== Vacuolar protein sorting-associated protein 51 homolog (VPS51) in Homo sapiens (entries 1 to 292 of 584) ==

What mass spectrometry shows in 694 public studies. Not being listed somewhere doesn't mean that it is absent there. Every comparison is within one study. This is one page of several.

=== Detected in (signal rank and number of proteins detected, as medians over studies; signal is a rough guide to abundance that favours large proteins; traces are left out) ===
- femoral artery  no. 450 of 3600 (1 study)
- menstrual blood-derived mesenchymal stem cells  no. 420 of 1300 (1 study)
- Burkitt lymphoma tumor  no. 830 of 4900 (1 study)
- CA1 region of hippocampus  no. 900 of 5300 (1 study)
- K029A cells  no. 1100 of 6600 (1 study)
- NCI-H660 cells  no. 1400 of 9500 (1 study)
- bronchoalveolar lavage fluid  no. 980 of 4600 (1 study)
- perirhinal cortex  no. 1100 of 4900 (1 study)
- LGG275 astrocytoma cells  no. 1200 of 5300 (1 study)
- JHOC-5 cells  no. 1400 of 6900 (2 studies, 970 to 1900)
- intestine  no. 900 of 2600 (1 study)
- organotypic epidermis  no. 1500 of 6700 (1 study)
- entorhinal cortex  no. 1300 of 4800 (1 study)
- temporal cortex  no. 1300 of 4800 (2 studies, 1200 to 1400)
- prefrontal cortex  no. 1700 of 8500 (1 study)
- HEK293 Flp-In cells  no. 1700 of 8400 (1 study)
- premotor cortex  no. 1200 of 3700 (1 study)
- CaOV3 cells  no. 1400 of 5000 (1 study)
- brain  no. 1400 of 5100 (3 studies, 850 to 1800)
- medulloblastoma tumor  no. 1800 of 8300 (1 study)
- ES-2 cells  no. 1400 of 4800 (1 study)
- JJN-3 cells  no. 1900 of 8400 (1 study)
- OVSAHO cells  no. 1500 of 5000 (1 study)
- white matter  no. 1600 of 5200 (2 studies, 1200 to 2000)
- COR-L24 cells  no. 2000 of 8500 (1 study)
- NCI-H929 cells  no. 2100 of 8500 (1 study)
- Panc 10.05 cells  no. 1700 of 5500 (1 study)
- liver sinusoidal endothelial cells  no. 1900 of 6800 (1 study)
- KURAMOCHI cells  no. 1600 of 5100 (1 study)
- OCI-Ly1 cells  no. 2100 of 7900 (1 study)
- dentate gyrus  no. 1600 of 4900 (1 study)
- SaOS-2 cells  no. 2000 of 7000 (1 study)
- prostate tumor orthograft (Homo sapiens with Mus musculus)  no. 1300 of 3000 (1 study)
- MDA-MB-231-LM2 cells  no. 1800 of 5600 (1 study)
- MD55A3 cells  no. 2100 of 7700 (1 study)
- TT cells  no. 2200 of 8100 (1 study)
- BT-474 cells  no. 1800 of 5800 (4 studies, 1100 to 3200)
- prostate cancer organoids  no. 2100 of 7100 (1 study)
- OE33 cells  no. 1800 of 5500 (1 study)
- retinal pigment epithelium  no. 2100 of 7100 (1 study)
- lung microvascular endothelial cells  no. 1700 of 4600 (1 study)
- KBM-7 cells  no. 2200 of 7500 (1 study)
- temporal lobe  no. 1600 of 3800 (1 study)
- Caco-2 cells  no. 1900 of 5200 (5 studies, 1200 to 3400)
- cerebral cortex  no. 1900 of 5500 (5 studies, 1700 to 2900)
- LNCaP cells  no. 2000 of 6300 (5 studies, 1800 to 3900)
- anterior lens capsule  no. 1900 of 5500 (1 study)
- cultured cancer cells  no. 2400 of 8300 (1 study)
- A2780 cells  no. 2200 of 7300 (3 studies, 1800 to 4100)
- honeycomb cyst airway  no. 1600 of 3500 (1 study)
- VCaP cells  no. 2100 of 6300 (2 studies, 1800 to 2300)
- lung  no. 2000 of 5800 (5 studies, 1200 to 3700)
- skeletal muscle myotubes  no. 1500 of 3300 (1 study)
- cortical organoids  no. 1800 of 4900 (4 studies, 1400 to 2500)
- A-498 cells  no. 2300 of 7400 (1 study)
- NIH:OVCAR-3 cells  no. 1900 of 4900 (1 study)
- melanoma  no. 2300 of 7400 (2 studies, 1600 to 3000)
- skeletal muscle  no. 1900 of 4900 (2 studies, 1100 to 2600)
- frontal cortex  no. 1600 of 3700 (3 studies, 1100 to 1800)
- medulloblastoma  no. 2400 of 7700 (2 studies, 1800 to 2900)
- craniopharyngioma  no. 1600 of 3600 (1 study)
- PC-3 cells  no. 2200 of 6400 (9 studies, middle half 1800 to 2500)
- occipital cortex  no. 1700 of 3800 (1 study)
- H1299 cells  no. 2300 of 7300 (3 studies, 900 to 2900)
- bone marrow stromal stem cells  no. 1700 of 3700 (1 study)
- memory T cells  no. 2000 of 5500 (1 study)
- IGROV1 cells  no. 2000 of 5200 (1 study)
- pancreas  no. 2000 of 5400 (4 studies, 1300 to 3200)
- endothelial colony forming cells  no. 2500 of 8300 (1 study)
- trophectoderm-like cells  no. 2600 of 8600 (1 study)
- placenta barrier model  no. 2300 of 7000 (1 study)
- KCNR cells  no. 2600 of 8700 (1 study)
- A549-hACE2 cells (Homo sapiens with Severe acute respiratory syndrome coronavirus 2)  no. 2300 of 6700 (1 study)
- intestinal epithelial cell monolayers  no. 2100 of 5500 (1 study)
- SW1710 cells  no. 1400 of 2500 (1 study)
- KM12 cells  no. 2300 of 6700 (1 study)
- A549-ACE2 cells  no. 2100 of 5700 (1 study)
- kidney tubular epithelial cells  no. 2700 of 9200 (1 study)
- monocyte-derived macrophages  no. 2100 of 5800 (3 studies, 1700 to 3200)
- iPSC-derived endothelial cells  no. 2300 of 6700 (1 study)
- iPSC-derived neural cells  no. 2600 of 8300 (1 study)
- LS1034 cells  no. 2500 of 7900 (1 study)
- iPSC-derived microglia  no. 2300 of 6700 (2 studies, 2000 to 2600)
- SW1463 cells  no. 2600 of 8600 (1 study)
- A549-hACE2 cells  no. 2300 of 6700 (1 study)
- kidney cortex  no. 1900 of 4600 (2 studies, 1900 to 2000)
- JeKo-1 cells  no. 2100 of 5500 (1 study)
- colon goblet cells  no. 2400 of 6800 (1 study)
- skin organoid epidermis  no. 2500 of 7100 (1 study)
- patient-derived tumoroids  no. 2400 of 6600 (1 study)
- A549-ACE2 cells (Homo sapiens with Severe acute respiratory syndrome coronavirus 2)  no. 2200 of 5700 (1 study)
- induced neurons  no. 2600 of 7600 (3 studies, 2500 to 3800)
- Calu-3 cells (Homo sapiens with Severe acute respiratory syndrome coronavirus 2)  no. 2500 of 7400 (4 studies, 2100 to 3500)
- SK-MEL-28 cells  no. 3100 of 11000 (1 study)
- synovial membrane  no. 2500 of 7000 (1 study)
- substantia nigra  no. 2100 of 5000 (2 studies, 1800 to 2400)
- Purkinje cells  no. 1700 of 3400 (1 study)
- jejunal enteroids  no. 2400 of 6700 (1 study)
- Hep3B2.1-7 cells  no. 2400 of 6600 (1 study)
- UPMD2 cells  no. 1700 of 3200 (1 study)
- LS180 cells  no. 3100 of 11000 (1 study)
- head and neck squamous cell carcinoma tumor  no. 2900 of 9200 (1 study)
- brain organoids (Homo sapiens with Oropouche virus)  no. 2200 of 5200 (1 study)
- MAST109 cells  no. 2800 of 8700 (1 study)
- A549 cells (Homo sapiens with Influenza B virus)  no. 2200 of 5300 (1 study)
- A549-ACE2 cells (Homo sapiens with Severe acute respiratory syndrome-related coronavirus)  no. 2300 of 5700 (1 study)
- peripheral blood mononuclear cells  no. 2400 of 6100 (4 studies, 2000 to 3300)
- lymphoma cell lines  no. 2900 of 9100 (1 study)
- BT-549 cells  no. 2500 of 7000 (3 studies, 2400 to 3600)
- hepatic stellate cells  no. 2400 of 6400 (1 study)
- iPSC-derived neurons  no. 2500 of 6900 (5 studies, 2100 to 3500)
- HL-60 cells  no. 2200 of 5500 (4 studies, 1000 to 3000)
- TEX cells  no. 2500 of 6800 (1 study)
- glioblastoma cells  no. 2600 of 7200 (3 studies, 2100 to 2800)
- SW1990 cells  no. 2600 of 7000 (1 study)
- Mast97 cells  no. 2900 of 8700 (1 study)
- NCI-H1568 cells  no. 2600 of 7200 (1 study)
- osteoblasts  no. 2600 of 7100 (1 study)
- SCC13 cells  no. 2000 of 4400 (1 study)
- jejunal mucosa  no. 2500 of 6400 (1 study)
- KM12L4a cells  no. 2300 of 5600 (1 study)
- kidney endothelial cells  no. 2900 of 8500 (1 study)
- pleura  no. 2300 of 5500 (1 study)
- T47D cells  no. 2400 of 5700 (4 studies, 1300 to 3300)
- bone marrow mesenchymal stromal cells  no. 2400 of 5800 (1 study)
- H1792 cells  no. 1700 of 2900 (1 study)
- hTERT RPE-1 cells  no. 2800 of 7800 (2 studies, 2300 to 3300)
- kidney  no. 2100 of 4500 (3 studies, 1200 to 2500)
- Merkel cell carcinoma xenograft tumor (Homo sapiens with Mus musculus)  no. 3200 of 11000 (1 study)
- pancreatic stellate cells  no. 2000 of 4200 (1 study)
- colon mucosa  no. 2200 of 4900 (1 study)
- UPMM2 cells  no. 1700 of 3000 (1 study)
- Flp-In 293 cells  no. 2800 of 7700 (1 study)
- low-grade serous ovarian cancer cells  no. 1900 of 3400 (1 study)
- HCCLM3 cells  no. 2400 of 5800 (1 study)
- cerebellum  no. 1900 of 3500 (4 studies, 1600 to 2400)
- 1321N1 cells  no. 3300 of 11000 (1 study)
- A375R cells  no. 2400 of 5600 (1 study)
- middle temporal gyrus  no. 1800 of 3200 (1 study)
- GAMG cells  no. 2700 of 7000 (2 studies, 2600 to 2800)
- KMS-34 cells  no. 2200 of 4700 (1 study)
- Huh1 cells  no. 2500 of 5900 (2 studies, 1900 to 3100)
- SK-BR-3 cells  no. 2400 of 5700 (2 studies, 1200 to 3700)
- iPSC-derived neuronal cells  no. 2800 of 7600 (1 study)
- cortical plate  no. 1600 of 2600 (1 study)
- IMR-90 cells  no. 2800 of 7500 (1 study)
- AsPC-1 cells  no. 2400 of 5300 (2 studies, 2300 to 2400)
- NB1 cells  no. 3000 of 8300 (2 studies, 2200 to 3800)
- brain endothelial cells  no. 3000 of 8500 (1 study)
- hippocampus  no. 2100 of 4200 (3 studies, 840 to 2700)
- H441 cells  no. 2900 of 7700 (2 studies, 2700 to 3100)
- adrenal gland  no. 2600 of 6300 (3 studies, 2200 to 2900)
- lung endothelial cells  no. 3000 of 8500 (1 study)
- sensorimotor cortex  no. 1900 of 3200 (1 study)
- monocytes (Homo sapiens with Zika virus)  no. 1800 of 2800 (1 study)
- SH-SY5Y cells  no. 2900 of 7500 (11 studies, middle half 2500 to 3100)
- liver endothelial cells  no. 3000 of 8400 (1 study)
- kidney tubules  no. 2300 of 5000 (1 study)
- RERF-LC-KJ cells  no. 1900 of 3300 (1 study)
- iPSC-derived dopaminergic neurons  no. 3100 of 8800 (1 study)
- enteroids  no. 2600 of 6300 (1 study)
- renal proximal tubular epithelial cells (Homo sapiens with BK polyomavirus)  no. 2900 of 7500 (1 study)
- U251 cells  no. 2400 of 5400 (1 study)
- MNT-1 cells  no. 2500 of 5800 (2 studies, 2400 to 2600)
- 22Rv1 cells  no. 2600 of 6300 (4 studies, 1600 to 2900)
- pancreatic islets  no. 2500 of 5800 (2 studies, 2200 to 2900)
- BJ-5ta cells  no. 2700 of 6400 (1 study)
- EBC-1 cells  no. 2800 of 7100 (1 study)
- ABC-1 cells  no. 1900 of 3300 (1 study)
- cardiac endothelial cells  no. 3100 of 8400 (1 study)
- lentoid bodies  no. 3100 of 8700 (1 study)
- renal proximal tubular epithelial cells  no. 2900 of 7500 (1 study)
- NCI-H1975 cells  no. 3000 of 7900 (1 study)
- fibroblasts (Homo sapiens with Murine respirovirus)  no. 2900 of 7300 (1 study)
- aortic endothelial cells  no. 3100 of 8600 (1 study)
- HMC3 cells  no. 3000 of 8200 (1 study)
- Ewing sarcoma xenograft tumors (Homo sapiens with Mus musculus)  no. 2500 of 5600 (1 study)
- urothelial cells (Homo sapiens with BK polyomavirus)  no. 2900 of 7500 (1 study)
- OECM-1 cells  no. 2800 of 6700 (1 study)
- NALM-6 cells  no. 3100 of 8100 (1 study)
- fibroblasts  no. 2900 of 7300 (3 studies, 2600 to 4900)
- synovial fibroblasts  no. 2600 of 6000 (1 study)
- naive T cells  no. 2500 of 5400 (1 study)
- A549 cells (Homo sapiens with Influenza A virus)  no. 3200 of 8600 (3 studies, 2600 to 4200)
- OVCAR-8 cells  no. 2700 of 6300 (2 studies, 1500 to 4000)
- MKL-1 cells (Homo sapiens with Merkel cell polyomavirus)  no. 2100 of 3900 (1 study)
- Hs 578T cells  no. 2500 of 5500 (1 study)
- Ewing sarcoma cells  no. 2900 of 7300 (1 study)
- MCF7 and T47D cells  no. 3000 of 7400 (1 study)
- MDA-MB-468 cells  no. 2700 of 6200 (4 studies, 1600 to 3300)
- DLD-1 cells  no. 3300 of 8900 (3 studies, 2800 to 4000)
- pancreatic tumor  no. 3100 of 8200 (2 studies, 2800 to 3400)
- MM.1S cells  no. 2600 of 5900 (7 studies, 2500 to 3600)
- monocytes  no. 1800 of 2800 (1 study)
- articular chondrocytes  no. 2900 of 7200 (1 study)
- urothelial cells  no. 3000 of 7500 (1 study)
- colon organoids  no. 2600 of 5400 (2 studies, 1900 to 3300)
- exocrine pancreas parenchyma  no. 2700 of 5900 (1 study)
- ileum  no. 2100 of 3500 (1 study)
- KYSE-270 cells  no. 3200 of 8300 (1 study)
- nasal mucosa  no. 2200 of 4000 (1 study)
- Flp-In T-REx 293 cells  no. 3200 of 8300 (1 study)
- LM2 cells  no. 3000 of 7400 (1 study)
- induced pluripotent stem cells  no. 3100 of 7800 (12 studies, middle half 2800 to 3800)
- placental villi  no. 2000 of 3200 (1 study)
- blood outgrowth endothelial cells  no. 3200 of 8300 (1 study)
- HPAF-II cells  no. 2500 of 4900 (1 study)
- mesangial cells  no. 2900 of 6800 (1 study)
- brain microvascular endothelial cells  no. 2500 of 4900 (5 studies, 2200 to 4200)
- MDA-MB-231 cells  no. 2800 of 6400 (14 studies, middle half 2000 to 3500)
- A673 cells  no. 2700 of 5900 (2 studies, 2700 to 2800)
- mature monocyte-derived dendritic cells (Homo sapiens with human herpesvirus 1)  no. 2200 of 3800 (1 study)
- paraganglioma  no. 2100 of 3500 (1 study)
- U-87 MG cells  no. 3200 of 7900 (2 studies, 3100 to 3200)
- lung tumor  no. 2900 of 6600 (3 studies, 1900 to 4200)
- intestinal organoid monolayers (Homo sapiens with microbial community)  no. 2800 of 6300 (1 study)
- esophagus  no. 2800 of 5900 (2 studies, 2600 to 2900)
- parietal cortex  no. 2200 of 3700 (1 study)
- MEG-01 cells  no. 3100 of 7300 (2 studies, 2500 to 3600)
- osteosarcoma cells  no. 3000 of 7100 (1 study)
- WaGa cells (Homo sapiens with Merkel cell polyomavirus)  no. 2300 of 4200 (1 study)
- MCF7-TR cells  no. 2000 of 3100 (1 study)
- platelets  no. 2100 of 3500 (4 studies, 1900 to 2300)
- DU145 cells  no. 2800 of 6200 (2 studies, 2100 to 3600)
- bone marrow mesenchymal stem cells  no. 2700 of 5500 (2 studies, 2200 to 3100)
- SNU-387 cells  no. 2900 of 6300 (2 studies, 1600 to 4200)
- colorectal adenoma  no. 2600 of 5200 (2 studies, 2400 to 2900)
- jejunal enterocytes  no. 2800 of 6200 (1 study)
- HEK293T cells  no. 3000 of 6700 (24 studies, middle half 2300 to 3600)
- RC-K8 cells  no. 3200 of 7800 (1 study)
- blood neutrophils  no. 2400 of 4200 (4 studies, 1900 to 2600)
- KG-1a cells  no. 2800 of 6000 (1 study)
- HFFF2 cells (Homo sapiens with Human betaherpesvirus 5)  no. 3000 of 6800 (1 study)
- telencephalic organoids  no. 2800 of 5900 (1 study)
- heart left ventricle  no. 3000 of 6800 (2 studies, 2800 to 3200)
- macrophages  no. 2200 of 3600 (2 studies, 2000 to 2400)
- Huh7 cells (Homo sapiens with MERS coronavirus)  no. 3000 of 6900 (1 study)
- K562 cells  no. 3100 of 6900 (16 studies, middle half 2700 to 3400)
- QBI-293 cells  no. 3100 of 7000 (1 study)
- dermal fibroblasts  no. 2800 of 5800 (6 studies, 1500 to 4000)
- LNCaP AI cells  no. 3000 of 6700 (1 study)
- oral squamous cell carcinoma  no. 2500 of 4600 (1 study)
- MCF-7 cells  no. 3000 of 6600 (17 studies, middle half 2700 to 3900)
- 293T cells  no. 3200 of 7600 (1 study)
- PNT1A cells  no. 2700 of 5300 (1 study)
- HEK293 cells  no. 3100 of 7100 (32 studies, middle half 2600 to 3500)
- T24 cells  no. 3300 of 7700 (2 studies, 3000 to 3600)
- MFM223 and MDA-MB-231 cells  no. 3100 of 6900 (1 study)
- HT-1080 cells  no. 3400 of 8200 (3 studies, 3300 to 4000)
- differentiated neural progenitor cells  no. 2900 of 5900 (1 study)
- HUVEC  no. 3000 of 6500 (5 studies, 2100 to 3800)
- RPMI-8226 cells  no. 3000 of 6200 (2 studies, 2600 to 3300)
- neural stem cells  no. 3500 of 8400 (2 studies, 3100 to 3800)
- kidney tubulointerstitium  no. 3100 of 6800 (1 study)
- cerebral organoids  no. 3100 of 6800 (5 studies, 2500 to 3600)
- HPAC cells  no. 3000 of 6100 (1 study)
- SK-N-BE(2) cells  no. 3100 of 6600 (2 studies, 2800 to 3400)
- soleus muscle  no. 2900 of 5800 (1 study)
- neutrophils  no. 2700 of 5000 (1 study)
- Kasumi-1 cells  no. 2600 of 4500 (3 studies, 2000 to 3000)
- SK-N-BE(2) cells (Homo sapiens with Human alphaherpesvirus 3)  no. 2900 of 5600 (1 study)
- 293T cells (Homo sapiens with Severe acute respiratory syndrome coronavirus 2)  no. 3300 of 7600 (1 study)
- A549 cells  no. 3300 of 7300 (18 studies, middle half 3100 to 3800)
- prostate cancer cells  no. 3500 of 8400 (2 studies, 3200 to 3900)
- pancreatic neuroendocrine neoplasm  no. 3200 of 7000 (1 study)
- NB4 cells  no. 3000 of 6000 (1 study)
- microglia  no. 3300 of 7200 (1 study)
- urinary bladder  no. 2600 of 4600 (1 study)
- KG-1 cells  no. 3000 of 6000 (1 study)
- cancer cell lines  no. 3200 of 6900 (2 studies, 2800 to 3600)
- cultured adipocytes  no. 3000 of 6000 (1 study)
- AC16 cells  no. 3100 of 6500 (2 studies, 3000 to 3200)
- HFFF2 cells  no. 3200 of 6700 (1 study)
- Calu-3 cells  no. 3300 of 7400 (2 studies, 2800 to 3900)
- ovarian tumor  no. 3300 of 7300 (3 studies, 3300 to 3800)
- SU.86.86 cells  no. 3500 of 7900 (1 study)
- SNU-C5 cells (Homo sapiens with Escherichia coli)  no. 3700 of 9100 (1 study)
- SW480 cells  no. 3300 of 7400 (6 studies, 2500 to 4000)
- placental villi (Homo sapiens with Zika virus)  no. 2200 of 3200 (1 study)
- A549 cells (Homo sapiens with Simian adenovirus Y25 with Severe acute respiratory syndrome coronavirus 2)  no. 3100 of 6400 (1 study)
- HAP1 cells  no. 3300 of 7100 (9 studies, middle half 3200 to 3400)
- induced hepatocytes  no. 3000 of 5900 (1 study)
- SK-MEL-147 cells  no. 3500 of 8000 (1 study)
- colorectal cancer organoids  no. 3100 of 6300 (2 studies, 2500 to 3700)
- imBMEP-A cells  no. 2300 of 3500 (1 study)
- umbilical vein endothelial cells  no. 3000 of 5900 (3 studies, 970 to 4100)
- SET-2 cells  no. 3000 of 5900 (1 study)
- monocyte-derived mature dendritic cells (Homo sapiens with Human alphaherpesvirus 1)  no. 2500 of 3900 (1 study)
- ML-2 cells  no. 3000 of 5800 (1 study)
- PeTa cells  no. 2400 of 3700 (1 study)
- GP2d cells  no. 3200 of 6700 (1 study)
- mature monocyte-derived dendritic cells  no. 2400 of 3800 (1 study)